**PF3D7_1246300 (Clathrin adaptor domain-containing protein, putative), Plasmodium falciparum**

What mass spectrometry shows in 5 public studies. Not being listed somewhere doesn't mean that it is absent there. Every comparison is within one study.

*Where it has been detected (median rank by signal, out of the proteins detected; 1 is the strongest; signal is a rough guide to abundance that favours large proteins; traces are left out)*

- asexual blood stage (Plasmodium falciparum with Homo sapiens): rank 1700 of 5900 (1 study)
- cultured cells (Plasmodium falciparum with Homo sapiens): rank 1500 of 2600 (1 study)
- gametocytes: rank 2000 of 4300 (1 study)
- cultured cells: rank 2100 of 3500 (1 study)

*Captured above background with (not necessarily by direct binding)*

- PhIL1-BirA-GFP with biotin vs wild-type 3D7 with biotin [streptavidin pull-downs from Plasmodium falciparum PfPhIL1-BirA-GFP blood-stage parasites vs streptavidin pull-downs from Plasmodium falciparum 3D7 blood-stage parasites]: 5.7-fold (n=2)
- PhIL1-BirA-GFP with biotin vs wild-type 3D7 with biotin [streptavidin pull-downs from Plasmodium falciparum PfPhIL1-BirA-GFP blood-stage parasites, biotinylated peptide eluate vs streptavidin pull-downs from Plasmodium falciparum 3D7 blood-stage parasites, biotinylated peptide eluate]: 4.3-fold (n=2)